PUM3 Pumilio RNA binding family member 3, Chlorocebus sabaeus

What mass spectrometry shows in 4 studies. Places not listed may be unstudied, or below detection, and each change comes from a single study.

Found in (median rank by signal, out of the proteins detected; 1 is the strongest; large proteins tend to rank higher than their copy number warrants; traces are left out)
- COS-7 cells: #1700 of 7900 (1 study)
- Vero E6 cells: #1700 of 5100 (2 studies, 1200 to 2100)
- Vero E6 cells (Chlorocebus sabaeus with Severe acute respiratory syndrome coronavirus 2): #2000 of 4400 (3 studies, 540 to 2100)